BMI1 – RING-type domain-containing protein, Chlorocebus sabaeus [A0A0D9RJ62]

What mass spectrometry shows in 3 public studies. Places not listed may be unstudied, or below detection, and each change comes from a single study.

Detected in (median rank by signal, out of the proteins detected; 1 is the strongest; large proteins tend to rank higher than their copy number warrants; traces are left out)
  Vero E6 cells	rank 1800 of 5100 (2 studies, 1100 to 2500)
  Vero E6 cells (Chlorocebus sabaeus with Severe acute respiratory syndrome coronavirus 2)	rank 1900 of 5200 (2 studies, 1200 to 2500)
  COS-7 cells	rank 3600 of 7900 (1 study)